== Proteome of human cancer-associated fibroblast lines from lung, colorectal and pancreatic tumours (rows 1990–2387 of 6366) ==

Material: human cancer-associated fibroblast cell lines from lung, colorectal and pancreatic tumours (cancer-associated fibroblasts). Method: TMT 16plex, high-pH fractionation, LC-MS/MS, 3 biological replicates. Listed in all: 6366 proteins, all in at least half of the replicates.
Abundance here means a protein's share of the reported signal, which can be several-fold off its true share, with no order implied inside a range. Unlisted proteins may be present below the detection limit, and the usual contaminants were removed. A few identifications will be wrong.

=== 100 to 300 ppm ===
symbol	protein id
AARS2	Q5JTZ9
ACOX1	Q15067
ADPGK	Q9BRR6
ALDOC	P09972
ANAPC1	Q9H1A4
AP1S1	P61966
AP3S1	Q92572
ARID1A	O14497
ASCC2	Q9H1I8
ATG16L1	Q676U5
ATP5IF1	Q9UII2
ATP5MG	O75964
B2M	P61769
BRCC3	P46736
BRIX1	Q8TDN6
C21orf33	A0A0B4J2D5
CAPG	P40121
CASP3	P42574
CASP9	P55211
CC2D1B	Q5T0F9
CCN1	O00622
CDKN2AIP	Q9NXV6
CHCHD3	Q9NX63
CHMP3	Q9Y3E7
CIAPIN1	Q6FI81
CLN5	O75503
COG4	Q9H9E3
COPS6	Q7L5N1
COX20	Q5RI15
CRAT	P43155
CRKL	P46109
CTR9	Q6PD62
CYB5R1	Q9UHQ9
DFFA	O00273
DPM1	O60762
EIF2D	P41214
ELP3	Q9H9T3
EWSR1	Q01844
FAM114A2	Q9NRY5
FECH	P22830
FHL1	Q13642
FKBP15	Q5T1M5
FTH1	P02794
GAA	P10253
GIPC1	O14908
GOLPH3	Q9H4A6
GTF3C1	Q12789
GTPBP1	O00178
GYG1	P46976
H1-10	Q92522
HDGFL2	Q7Z4V5
HM13	Q8TCT9
HMGA1	P17096
HMGB2	P26583
HMGCL	P35914
HPRT1	P00492
HSD17B12	Q53GQ0
HTRA2	O43464
IAH1	Q2TAA2
INTS1	Q8N201
ITGB5	P18084
IWS1	Q96ST2
KIF2C	Q99661
LACTB2	Q53H82
LAMTOR1	Q6IAA8
LARP7	Q4G0J3
LGALS8	O00214
LMF2	Q9BU23
LRCH3	Q96II8
LRSAM1	Q6UWE0
LSM6	P62312
MAP2K1	Q02750
MARCKS	P29966
MBOAT7	Q96N66
MGAT5	Q09328
MMS19	Q96T76
MOB1B	Q7L9L4
MPHOSPH10	O00566
MPI	P34949
MRPL13	Q9BYD1
MRPL15	Q9P015
MRPL4	Q9BYD3
MRPL47	Q9HD33
MSRA	Q9UJ68
MXRA7	P84157
MYO1D	O94832
MYO5A	Q9Y4I1
NCAPH	Q15003
NDUFA12	Q9UI09
NDUFA4	O00483
NELFB	Q8WX92
NF1	P21359
NOP16	Q9Y3C1
NUMB	P49757
NUP50	Q9UKX7
NUP85	Q9BW27
OS9	Q13438
PBK	Q96KB5
PCCA	P05165
PCM1	Q15154
PI4K2B	Q8TCG2
PKN2	Q16513
PLEKHA5	Q9HAU0
PML	P29590
POLDIP3	Q9BY77
POLR1F	Q3B726
PPP4R3A	Q6IN85
PRKACA	P17612
PRKCI	P41743
PRPS1	P60891
PSMD9	O00233
PSPH	P78330
PVR	P15151
RALA	P11233
RAPH1	Q70E73
RBM15	Q96T37
RBM28	Q9NW13
RPRD2	Q5VT52
RRP1B	Q14684
RRS1	Q15050
RTF1	Q92541
SAP18	O00422
SAR1B	Q9Y6B6
SEC61A1	P61619
SELENOM	Q8WWX9
SELENON	Q9NZV5
SFXN1	Q9H9B4
SH3D19	Q5HYK7
SIL1	Q9H173
SLC25A1	P53007
SLC25A11	Q02978
SLC25A6	P12236
SMARCC1	Q92922
SMTN	P53814
SMURF2	Q9HAU4
SNAP23	O00161
SNRPD2	P62316
SNX12	Q9UMY4
SPCS2	Q15005
SRP19	P09132
SRSF3	P84103
STAU2	Q9NUL3
SUGP2	Q8IX01
SYNE2	Q8WXH0
TAOK3	Q9H2K8
TBC1D13	Q9NVG8
THOC3	Q96J01
THRAP3	Q9Y2W1
THUMPD3	Q9BV44
TIMM50	Q3ZCQ8
TM9SF4	Q92544
TMA16	Q96EY4
TMEM109	Q9BVC6
TMSB4X	P62328
TNPO2	O14787
TSNAX	Q99598
TTC1	Q99614
TUBGCP3	Q96CW5
UEVLD	Q8IX04
UTP15	Q8TED0
UTP18	Q9Y5J1
VAMP7	P51809
VASN	Q6EMK4
VCPIP1	Q96JH7
VPS4B	O75351
WDR36	Q8NI36
ZC3H14	Q6PJT7

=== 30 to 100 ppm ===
gene	accession
AARSD1	Q9BTE6
AASDHPPT	Q9NRN7
AATF	Q9NY61
ABR	Q12979
ACTG1	P63261
ACY1	Q03154
ADAM10	O14672
ADAM9	Q13443
AFG2A	Q8NB90
AIDA	Q96BJ3
AK4	P27144
ALDH3A2	P51648
ALDH4A1	P30038
ALG1	Q9BT22
AP2S1	P53680
AP3M1	Q9Y2T2
APPL2	Q8NEU8
ARF6	P62330
ARMC8	Q8IUR7
ARMCX3	Q9UH62
ASMTL	O95671
ATG3	Q9NT62
BAIAP2	Q9UQB8
BCAP29	Q9UHQ4
C11orf68	Q9H3H3
CAMK1	Q14012
CASP1	P29466
CASP4	P49662
CBS	P0DN79
CD9	P21926
CELF1	Q92879
CHMP1A	Q9HD42
CHP1	Q99653
CLPP	Q16740
CLPTM1	O96005
COASY	Q13057
COLGALT2	Q8IYK4
COMMD8	Q9NX08
COPS8	Q99627
COX7A2L	O14548
CPOX	P36551
CPSF2	Q9P2I0
CPSF3	Q9UKF6
CTPS2	Q9NRF8
CWF19L1	Q69YN2
CYP51A1	Q16850
DCPS	Q96C86
DDX47	Q9H0S4
DGKA	P23743
DHRS7	Q9Y394
DHX38	Q92620
DHX8	Q14562
DICER1	Q9UPY3
DLGAP5	Q15398
DOHH	Q9BU89
EDC3	Q96F86
EED	O75530
EHBP1	Q8NDI1
EHBP1L1	Q8N3D4
EIF2B2	P49770
ELAC2	Q9BQ52
ELAVL1	Q15717
ELOVL1	Q9BW60
FAHD1	Q6P587
FAP	Q12884
FILIP1L	Q4L180
FIP1L1	Q6UN15
FLAD1	Q8NFF5
FTL	P02792
FUCA2	Q9BTY2
GALNT1	Q10472
GEMIN4	P57678
GGCT	O75223
GGCX	P38435
GHITM	Q9H3K2
GID8	Q9NWU2
GLTP	Q9NZD2
GMPPA	Q96IJ6
GNA11	P29992
GNL1	P36915
GTF2E1	P29083
GUK1	Q16774
HDAC2	Q92769
HLA-C	P10321
HYPK	Q9NX55
IGFBP7	Q16270
IMP3	Q9NV31
IMPA1	P29218
IMPDH1	P20839
INPP1	P49441
INTS6	Q9UL03
IQGAP2	Q13576
ISOC2	Q96AB3
IVD	P26440
KDM1A	O60341
KGD4	P82909
KIF11	P52732
KRR1	Q13601
LCMT1	Q9UIC8
LMOD1	P29536
LSM7	Q9UK45
LTN1	O94822
MAN1B1	Q9UKM7
MAP2K3	P46734
MAPK3	P27361
MB21D2	Q8IYB1
MCTS1	Q9ULC4
MED24	O75448
MEMO1	Q9Y316
METTL13	Q8N6R0
MINDY3	Q9H8M7
MKRN2	Q9H000
MOCS2	O96007
MORC3	Q14149
MRPL19	P49406
MRPL37	Q9BZE1
MRPL45	Q9BRJ2
MRPL49	Q13405
MRPS9	P82933
MSI2	Q96DH6
MTA1	Q13330
MYL9	P24844
NAA25	Q14CX7
NADK2	Q4G0N4
NAGA	P17050
NDUFA13	Q9P0J0
NDUFB10	O96000
NDUFS8	O00217
NELFA	Q9H3P2
NELFCD	Q8IXH7
NIFK	Q9BYG3
NMT2	O60551
NT5C	Q8TCD5
NUDT5	Q9UKK9
NUP37	Q8NFH4
NUTF2	P61970
PALS2	Q9NZW5
PDCD5	O14737
PDE12	Q6L8Q7
PDIA3	P30101
PEX5	P50542
PIK3C2A	O00443
PIK3R4	Q99570
PIN4	Q9Y237
PLEKHO2	Q8TD55
POLDIP2	Q9Y2S7
POLR1C	O15160
PPP1R14A	Q96A00
PPP2R5E	Q16537
PTMS	P20962
QSOX1	O00391
QTRT1	Q9BXR0
RAB21	Q9UL25
RAB5A	P20339
RAB6A	P20340
RABGEF1	Q9UJ41
RDH11	Q8TC12
RIN1	Q13671
RIPOR1	Q6ZS17
RPL22L1	Q6P5R6
RPL35A	P18077
RPL37	P61927
RPS6KA3	P51812
RRAS	P10301
RRM2	P31350
SAFB2	Q14151
SAMD9	Q5K651
SBF1	O95248
SEC24B	O95487
SELENOF	O60613
SEPTIN10	Q9P0V9
SETX	Q7Z333
SIN3A	Q96ST3
SIPA1L1	O43166
SKIC8	Q9GZS3
SLC12A4	Q9UP95
SLC25A46	Q96AG3
SLMAP	Q14BN4
SLTM	Q9NWH9
SMG1	Q96Q15
SNU13	P55769
SNX17	Q15036
SNX18	Q96RF0
SPTLC2	O15270
SRSF5	Q13243
SRSF9	Q13242
STK25	O00506
STK39	Q9UEW8
STX5	Q13190
SUGP1	Q8IWZ8
SURF4	O15260
SYNJ2BP	P57105
TAB1	Q15750
TAF15	Q92804
TAOK1	Q7L7X3
TARDBP	Q13148
TCAF1	Q9Y4C2
TCIRG1	Q13488
TEX264	Q9Y6I9
THOC1	Q96FV9
THOC5	Q13769
TIMM8A	O60220
TMEM87A	Q8NBN3
TPM2	P07951
TRADD	Q15628
TRAPPC11	Q7Z392
TRIP4	Q15650
TUBA4A	P68366
TUBB4B	P68371
TWSG1	Q9GZX9
U2AF1	Q01081
U2SURP	O15042
UBE2Q1	Q7Z7E8
UBE3C	Q15386
UCHL3	P15374
UHRF1	Q96T88
UTP11	Q9Y3A2
UTP6	Q9NYH9
VAV2	P52735
VPS18	Q9P253
VPS39	Q96JC1
VPS4A	Q9UN37
VWA8	A3KMH1
WDR43	Q15061
WDR48	Q8TAF3
WLS	Q5T9L3
XPO7	Q9UIA9
ZFYVE16	Q7Z3T8
ZGPAT	Q8N5A5
ZNF318	Q5VUA4
ZNF622	Q969S3